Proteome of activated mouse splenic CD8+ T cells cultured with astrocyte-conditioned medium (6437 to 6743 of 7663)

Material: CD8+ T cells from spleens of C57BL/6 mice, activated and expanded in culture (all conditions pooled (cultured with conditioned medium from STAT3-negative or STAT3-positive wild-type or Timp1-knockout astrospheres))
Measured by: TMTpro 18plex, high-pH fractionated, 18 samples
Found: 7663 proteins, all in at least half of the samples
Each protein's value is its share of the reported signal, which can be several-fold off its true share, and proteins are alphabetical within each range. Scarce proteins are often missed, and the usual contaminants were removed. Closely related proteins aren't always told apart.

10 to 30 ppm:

| Gene name | Protein |
| --- | --- |
| Aamdc | Mth938 domain-containing protein |
| Abhd5 | 1-acylglycerol-3-phosphate O-acyltransferase ABHD5 |
| Adat3 | Probable inactive tRNA-specific adenosine deaminase-like protein 3 |
| Adck2 | Uncharacterized aarF domain-containing protein kinase 2 |
| Adck5 | Uncharacterized aarF domain-containing protein kinase 5 |
| Adgrg1 | Adhesion G-protein coupled receptor G1 |
| Ajuba | LIM domain-containing protein ajuba |
| Akirin2 | Akirin-2 |
| Alg3 | Dol-P-Man:Man(5)GlcNAc(2)-PP-Dol alpha-1,3-mannosyltransferase |
| Ammecr1 | Nuclear protein AMMECR1 |
| Ankrd49 | Ankyrin repeat domain-containing protein 49 |
| Ankrd54 | Ankyrin repeat domain-containing protein 54 |
| Apba3 | Amyloid-beta A4 precursor protein-binding family A member 3 |
| Aph1a | Gamma-secretase subunit APH-1A |
| Arfgef3 | Brefeldin A-inhibited guanine nucleotide-exchange protein 3 |
| Arhgap19 | Rho GTPase-activating protein 19 |
| Ark2n | Protein ARK2N |
| Arl15 | ADP-ribosylation factor-like protein 15 |
| Arl2bp | ADP-ribosylation factor-like protein 2-binding protein |
| Arl5a/Arl5b | ADP-ribosylation factor-like protein 5A |
| Asb3 | Ankyrin repeat and SOCS box protein 3 |
| Atg2a | Autophagy-related protein 2 homolog A |
| Atg4a | Cysteine protease ATG4A |
| Atn1 | Atrophin-1 |
| B3glct | Beta-1,3-glucosyltransferase |
| B3GNT2 | N-acetyllactosaminide beta-1,3-N-acetylglucosaminyltransferase 2 |
| Bag4 | BAG family molecular chaperone regulator 4 |
| Bcl2l1 | Bcl-2-like protein 1 |
| Bcl7a | B-cell CLL/lymphoma 7 protein family member A |
| Bcorl1 | BCL-6 corepressor-like protein 1 |
| Bhlhe40 | Class E basic helix-loop-helix protein 40 |
| Bloc1s1 | Biogenesis of lysosome-related organelles complex 1 subunit 1 |
| Bnc2 | Zinc finger protein basonuclin-2 |
| Borcs5 | BLOC-1-related complex subunit 5 |
| Bspry | B box and SPRY domain-containing protein |
| Btd | Biotinidase |
| C4b | Complement C4-B |
| Cars2 | Probable cysteine--tRNA ligase, mitochondrial |
| Cav2 | Caveolin-2 |
| Cavin2 | Caveolae-associated protein 2 |
| Cbfa2t2 | Protein CBFA2T2 |
| Ccdc102a | Coiled-coil domain-containing protein 102A |
| Ccdc117 | Coiled-coil domain-containing protein 117 |
| Ccdc18 | Coiled-coil domain-containing protein 18 |
| Ccdc59 | Thyroid transcription factor 1-associated protein 26 |
| Cd6 | T-cell differentiation antigen CD6 |
| Cd99l2 | CD99 antigen-like protein 2 |
| Cdk8 | Cyclin-dependent kinase 8 |
| Cep63 | Centrosomal protein of 63 kDa |
| Chic2 | Cysteine-rich hydrophobic domain-containing protein 2 |
| Chst12 | Carbohydrate sulfotransferase 12 |
| Cinp | Cyclin-dependent kinase 2-interacting protein |
| Cldnd1 | Claudin domain-containing protein 1 |
| Clk2 | Dual specificity protein kinase CLK2 |
| Coil | Coilin |
| Col6a6 | Collagen alpha-6(VI) chain |
| Cox11 | Cytochrome c oxidase assembly protein COX11, mitochondrial |
| Cox20 | Cytochrome c oxidase assembly protein COX20, mitochondrial |
| Cramp1 | Protein cramped-like |
| Cry1 | Cryptochrome-1 |
| Cstb | Cystatin-B |
| Ctu1 | Cytoplasmic tRNA 2-thiolation protein 1 |
| Cuta | Protein CutA |
| Cyhr1 | Cysteine and histidine-rich protein 1 |
| Ddr1 | Epithelial discoidin domain-containing receptor 1 |
| Dennd5b | DENN domain-containing protein 5B |
| Dnaaf2 | Protein kintoun |
| Dtnb | Dystrobrevin beta |
| Dtx2 | Probable E3 ubiquitin-protein ligase DTX2 |
| Dusp12 | Dual specificity protein phosphatase 12 |
| Dusp28 | Dual specificity phosphatase 28 |
| Ebp | 3-beta-hydroxysteroid-Delta(8),Delta(7)-isomerase |
| Ebpl | Emopamil-binding protein-like |
| Efcab14 | EF-hand calcium-binding domain-containing protein 14 |
| Efcab7 | EF-hand calcium-binding domain-containing protein 7 |
| Ehbp1 | EH domain-binding protein 1 |
| Entr1 | Endosome-associated-trafficking regulator 1 |
| Epg5 | Ectopic P granules protein 5 homolog |
| Erc2 | ERC protein 2 |
| Ercc5 | DNA excision repair protein ERCC-5 |
| Evc | EvC complex member EVC |
| Exo1 | Exonuclease 1 |
| Fam185a | Protein FAM185A |
| Fam193a | Protein FAM193A |
| Fam83d | Protein FAM83D |
| Fbxo5 | F-box only protein 5 |
| Fmc1 | Protein FMC1 homolog |
| Fnip1 | Folliculin-interacting protein 1 |
| Foxr2 | Forkhead box protein R2 |
| Fpgs | Folylpolyglutamate synthase, mitochondrial |
| FRRS1 | Ferric-chelate reductase 1 |
| Fuom | Fucose mutarotase |
| Gabpb1 | GA-binding protein subunit beta-1 |
| Gba2 | Non-lysosomal glucosylceramidase |
| Ggact | Gamma-glutamylaminecyclotransferase |
| Gimap5 | GTPase IMAP family member 5 |
| Gng12 | Guanine nucleotide-binding protein G(I)/G(S)/G(O) subunit gamma-12 |
| Gorab | RAB6-interacting golgin |
| Gorasp1 | Golgi reassembly-stacking protein 1 |
| Gpn3 | GPN-loop GTPase 3 |
| Gpr137b | Integral membrane protein GPR137B |
| Gpr89 | Golgi pH regulator |
| Grcc10 | Protein C10 |
| Gsdma/Gsdma2 | Gasdermin-A |
| Gse1 | Genetic suppressor element 1 |
| Hap1 | Huntingtin-associated protein 1 |
| Helq | Helicase POLQ-like |
| Herpud1 | Homocysteine-responsive endoplasmic reticulum-resident ubiquitin-like domain member 1 protein |
| Hexim2 | Protein HEXIM2 |
| Hopx | Homeodomain-only protein |
| Hras | GTPase HRas |
| Hspb6 | Heat shock protein beta-6 |
| Icmt | Protein-S-isoprenylcysteine O-methyltransferase |
| Ilrun | Protein ILRUN |
| Ing2 | Inhibitor of growth protein 2 |
| Ing3 | Inhibitor of growth protein 3 |
| Ino80e | INO80 complex subunit E |
| Insc | Protein inscuteable homolog |
| Insr | Insulin receptor |
| Itfg2 | KICSTOR complex protein ITFG2 |
| Itpr2 | Inositol 1,4,5-trisphosphate-gated calcium channel ITPR2 |
| Jmjd7 | Bifunctional peptidase and (3S)-lysyl hydroxylase Jmjd7 |
| Junb | Transcription factor JunB |
| Klc3 | Kinesin light chain 3 |
| Kyat1 | Kynurenine--oxoglutarate transaminase 1 |
| Lbh | Protein LBH |
| Ldlrap1 | Low density lipoprotein receptor adapter protein 1 |
| Lipt1 | Lipoyl amidotransferase LIPT1, mitochondrial |
| Llgl2 | LLGL scribble cell polarity complex component 2 |
| Lsm1 | U6 snRNA-associated Sm-like protein LSm1 |
| Lsm11 | U7 snRNA-associated Sm-like protein LSm11 |
| Map3k3 | Mitogen-activated protein kinase kinase kinase 3 |
| Mapt | Microtubule-associated protein tau |
| Mbip | MAP3K12-binding inhibitory protein 1 |
| Mbtd1 | MBT domain-containing protein 1 |
| Mcee | Methylmalonyl-CoA epimerase, mitochondrial |
| Mcub | Calcium uniporter regulatory subunit MCUb, mitochondrial |
| Mdp1 | Magnesium-dependent phosphatase 1 |
| Mef2a | Myocyte-specific enhancer factor 2A |
| Mettl9 | Protein-L-histidine N-pros-methyltransferase |
| Mfsd5 | Molybdate-anion transporter |
| Mical3 | [F-actin]-monooxygenase MICAL3 |
| Mid2 | Probable E3 ubiquitin-protein ligase MID2 |
| Milr1 | Allergin-1 |
| Mindy2 | Ubiquitin carboxyl-terminal hydrolase MINDY-2 |
| Minpp1 | Multiple inositol polyphosphate phosphatase 1 |
| Mknk1 | MAP kinase-interacting serine/threonine-protein kinase 1 |
| Mpp2 | MAGUK p55 subfamily member 2 |
| Mrgbp | MRG/MORF4L-binding protein |
| Mrpl43 | Large ribosomal subunit protein mL43 |
| Ms4a4b | Chandra protein |
| Mt-Cyb | Cytochrome b |
| Mterf3 | Transcription termination factor 3, mitochondrial |
| Mtfr2 | Mitochondrial fission regulator 2 |
| Mtrf1 | Peptide chain release factor 1, mitochondrial |
| Naip2 | Baculoviral IAP repeat-containing protein 1b |
| Ncald | Neurocalcin-delta |
| Ncbp2as2 | Ncbp2 antisense 2 (head to head) |
| Nck2 | Cytoplasmic protein NCK2 |
| Ncoa1 | Nuclear receptor coactivator 1 |
| Nedd8 | Ubiquitin-like protein NEDD8 |
| Nek4 | Serine/threonine-protein kinase Nek4 |
| Nek6 | Serine/threonine-protein kinase Nek6 |
| Nfat5 | Nuclear factor of activated T-cells 5 |
| Nhsl3 | NHS-like protein 3 |
| Nkapd1 | NKAP domain containing 1 |
| Nnmt | Nicotinamide N-methyltransferase |
| Nod1 | Nucleotide-binding oligomerization domain-containing protein 1 |
| Ntpcr | Cancer-related nucleoside-triphosphatase homolog |
| Nubpl | Iron-sulfur cluster transfer protein NUBPL |
| Ofd1 | Centriole and centriolar satellite protein OFD1 |
| Otop3 | Proton channel OTOP3 |
| P2rx7 | P2X purinoceptor 7 |
| Pcmtd2 | Protein-L-isoaspartate O-methyltransferase domain-containing protein 2 |
| Pde7a | High affinity 3',5'-cyclic-AMP phosphodiesterase 7A |
| Peds1 | Plasmanylethanolamine desaturase 1 |
| Pex11b | Peroxisomal membrane protein 11B |
| Pglyrp2 | N-acetylmuramoyl-L-alanine amidase |
| Pgm2l1 | Glucose 1,6-bisphosphate synthase |
| Phka2 | Phosphorylase b kinase regulatory subunit alpha, liver isoform |
| Pigb | GPI alpha-1,2-mannosyltransferase 3 |
| Pign | GPI ethanolamine phosphate transferase 1 |
| Pik3r5 | Phosphoinositide 3-kinase regulatory subunit 5 |
| Pknox1/Pknox2 | Homeobox protein PKNOX1 |
| Plpp6 | Polyisoprenoid diphosphate/phosphate phosphohydrolase PLPP6 |
| Polr1h | DNA-directed RNA polymerase I subunit RPA12 |
| Pomk | Protein O-mannose kinase |
| Prdm15 | PR domain zinc finger protein 15 |
| Prkag2 | 5'-AMP-activated protein kinase subunit gamma-2 |
| Prmt6 | Protein arginine N-methyltransferase 6 |
| Ptpn3 | Tyrosine-protein phosphatase non-receptor type 3 |
| Ptprs | Receptor-type tyrosine-protein phosphatase S |
| R3hdm2 | R3H domain-containing protein 2 |
| Rab6b | Ras-related protein Rab-6B |
| Rad51c | DNA repair protein RAD51 homolog 3 |
| Rad54l | DNA repair and recombination protein RAD54-like |
| Ralb | Ras-related protein Ral-B |
| Rbbp8 | DNA endonuclease RBBP8 |
| Recql4 | ATP-dependent DNA helicase Q4 |
| Retreg2 | Reticulophagy regulator 2 |
| Rexo1 | RNA exonuclease 1 homolog |
| Rimoc1 | RAB7A-interacting MON1-CCZ1 complex subunit 1 |
| Rmnd5b | E3 ubiquitin-protein transferase RMND5B |
| Rnaseh1 | Ribonuclease H1 |
| Rnf130/Rnf150 | E3 ubiquitin-protein ligase RNF130 |
| Rnf138 | E3 ubiquitin-protein ligase RNF138 |
| Rnft1 | E3 ubiquitin-protein ligase RNFT1 |
| Rpgrip1l | Protein fantom |
| Rpusd1 | RNA pseudouridylate synthase domain-containing protein 1 |
| Rpusd3 | Mitochondrial mRNA pseudouridine synthase Rpusd3 |
| Rsl24d1 | Probable ribosome biogenesis protein RLP24 |
| Rwdd2b | RWD domain-containing protein 2B |
| Sass6 | Spindle assembly abnormal protein 6 homolog |
| Sema4b | Semaphorin-4B |
| Senp8 | Sentrin-specific protease 8 |
| Serinc1 | Serine incorporator 1 |
| Serinc3 | Serine incorporator 3 |
| Sh2d5 | SH2 domain-containing protein 5 |
| Sirpa | Tyrosine-protein phosphatase non-receptor type substrate 1 |
| Slain1 | SLAIN motif-containing protein 1 |
| Slc25a42 | Mitochondrial coenzyme A transporter SLC25A42 |
| Slc25a44 | Solute carrier family 25 member 44 |
| Slc27a1 | Long-chain fatty acid transport protein 1 |
| Slc28a2 | Sodium/nucleoside cotransporter 2 |
| Slc2a6 | Solute carrier family 2, facilitated glucose transporter member 6 |
| Slc35c1 | GDP-fucose transporter 1 |
| Slc35f6 | Solute carrier family 35 member F6 |
| Slc39a14 | Metal cation symporter ZIP14 |
| Slc41a3/Slc41a1/Slc41a2 | Solute carrier family 41 member 3 |
| Slc43a2 | Large neutral amino acids transporter small subunit 4 |
| Slc4a8 | Electroneutral sodium bicarbonate exchanger 1 |
| Slf1 | SMC5-SMC6 complex localization factor protein 1 |
| Slf2 | SMC5-SMC6 complex localization factor protein 2 |
| Slfn2 | Schlafen family member 2 |
| Smarcd3 | SWI/SNF-related matrix-associated actin-dependent regulator of chromatin subfamily D member 3 |
| Snx13 | Sorting nexin-13 |
| Sp2 | Transcription factor Sp2 |
| Ssr1 | Translocon-associated protein subunit alpha |
| Stard3 | StAR-related lipid transfer protein 3 |
| Stat5b | Signal transducer and activator of transcription 5B |
| Stmn2 | Stathmin-2 |
| Supt20h | Transcription factor SPT20 homolog |
| Synj2 | Synaptojanin-2 |
| Tada2b | Transcriptional adapter |
| Tars3 | Threonine--tRNA ligase 2, cytoplasmic |
| Tbc1d7 | TBC1 domain family member 7 |
| Tcf3 | Transcription factor E2-alpha |
| Tet3 | Methylcytosine dioxygenase TET3 |
| Tfdp1 | Transcription factor Dp-1 |
| Tgfbr1/Acvr1b | TGF-beta receptor type-1 |
| Thnsl1 | Threonine synthase-like 1 |
| Timm10 | Mitochondrial import inner membrane translocase subunit Tim10 |
| Tk2 | Thymidine kinase 2, mitochondrial |
| Tmem106a | Transmembrane protein 106A |
| Tmem14c | Transmembrane protein 14C |
| Tmem259 | Membralin |
| Tmem268 | Transmembrane protein 268 |
| Tmem59 | Transmembrane protein 59 |
| Tmem62 | Transmembrane protein 62 |
| Tmem63b | Mechanosensitive cation channel TMEM63B |
| Tnfaip8l2 | Tumor necrosis factor alpha-induced protein 8-like protein 2 |
| Tnfrsf18 | Tumor necrosis factor receptor superfamily member 18 |
| Tpcn1 | Two pore calcium channel protein 1 |
| Tprkb | EKC/KEOPS complex subunit Tprkb |
| Trac | T-cell receptor alpha chain constant |
| Traf5 | TNF receptor-associated factor 5 |
| Trim37 | E3 ubiquitin-protein ligase TRIM37 |
| Trmt44 | Probable tRNA (uracil-O(2)-)-methyltransferase |
| Trp53i11 | Tumor protein p53-inducible protein 11 |
| Trpc4ap | Short transient receptor potential channel 4-associated protein |
| Tsr3 | 18S rRNA aminocarboxypropyltransferase |
| Ttc33 | Tetratricopeptide repeat protein 33 |
| Ttc7a | Tetratricopeptide repeat protein 7A |
| Tti2 | TELO2-interacting protein 2 |
| Ube3b | Ubiquitin-protein ligase E3B |
| Ubqln4 | Ubiquilin-4 |
| Ulk3 | Serine/threonine-protein kinase ULK3 |
| Unc93b1 | Protein unc-93 homolog B1 |
| Uqcr10 | Cytochrome b-c1 complex subunit 9 |
| Usp28 | Ubiquitin carboxyl-terminal hydrolase 28 |
| Usp46/Usp12 | Ubiquitin carboxyl-terminal hydrolase 46 |
| Vamp3 | Vesicle-associated membrane protein 3 |
| Wdr13 | WD repeat-containing protein 13 |
| Wdr20 | WD repeat-containing protein 20 |
| Wdr45b | WD repeat domain phosphoinositide-interacting protein 3 |
| Wdtc1 | WD and tetratricopeptide repeats protein 1 |
| Xpr1 | Solute carrier family 53 member 1 |
| Yipf4 | Protein YIPF4 |
| Zbtb33 | Transcriptional regulator Kaiso |
| Zbtb7b | Zinc finger and BTB domain-containing protein 7B |
| Zcchc2 | Zinc finger CCHC domain-containing protein 2 |
| Zcchc4 | rRNA N(6)-adenosine-methyltransferase ZCCHC4 |
| Zcchc9 | Zinc finger CCHC domain-containing protein 9 |
| Zdhhc5 | Palmitoyltransferase ZDHHC5 |
| Zeb1 | Zinc finger E-box-binding homeobox 1 |
| Zfand2b | AN1-type zinc finger protein 2B |
| Zfand3 | AN1-type zinc finger protein 3 |
| Zfat | Zinc finger protein ZFAT |
| Zfp646 | Zinc finger protein 646 |
| Zfp869 | Zinc finger protein 869 |
| Zfp947 | Predicted gene, EG210853 |
| Zkscan1 | Zinc finger protein with KRAB and SCAN domains 1 |
| Zmat5 | Zinc finger matrin-type protein 5 |
| Znf219 | Zinc finger protein 219 |
| Znf277 | Zinc finger protein 277 |
| Znf654 | Zinc finger protein 654 |
| Znhit2 | Zinc finger HIT domain-containing protein 2 |